Bos taurus DNM2 Dynamin-2

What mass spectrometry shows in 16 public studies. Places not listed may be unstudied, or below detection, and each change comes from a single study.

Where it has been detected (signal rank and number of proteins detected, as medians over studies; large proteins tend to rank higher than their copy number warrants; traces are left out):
- rumen epithelium — #400 of 3000 (1 study)
- kidney — #750 of 5200 (1 study)
- milk somatic cells — #400 of 1500 (1 study)
- arcuate nucleus — #690 of 4300 (1 study)
- anterior pituitary — #840 of 3800 (1 study)
- granulosa cells — #910 of 4100 (1 study)
- MDBK cells — #850 of 3100 (1 study)
- MDBK cells (Bos taurus with Caprine alphaherpesvirus 1) — #860 of 3100 (1 study)
- blastocyst — #880 of 2200 (2 studies, 580 to 1200)
- testis — #1500 of 4400 (1 study)
- myoblasts — #1700 of 4800 (1 study)
- endometrial epithelial cells — #1100 of 1700 (1 study)
- embryo — #1100 of 1700 (1 study)
- submandibular gland — #1900 of 3100 (1 study)

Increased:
- heat inactivation after EV depletion vs heat inactivation before EV depletion — small extracellular vesicles isolated by ultracentrifugation from foetal bovine serum — 2.1x (n=3)

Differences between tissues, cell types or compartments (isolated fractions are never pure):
- outer cortex region 2 vs inner cortex — insoluble fraction of lens cortex fiber cells from bovine lenses — 7.4x higher (n=4)